Equus caballus SMYD5 – Histone-lysine N-trimethyltransferase SMYD5

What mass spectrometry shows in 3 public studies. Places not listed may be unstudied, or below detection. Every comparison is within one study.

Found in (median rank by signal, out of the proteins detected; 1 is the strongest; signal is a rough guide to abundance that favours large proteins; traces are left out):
• left atrium  rank 2300 of 3800 (2 studies, 1900 to 2600)
• superficial digital flexor tendon  rank 2500 of 4600 (1 study)
• right atrium  rank 2400 of 3900 (2 studies, 2000 to 2700)
• common digital extensor tendon  rank 2400 of 3800 (1 study)
• left ventricle  rank 2400 of 3600 (2 studies, 1900 to 2800)
• right ventricle  rank 2800 of 4600 (1 study)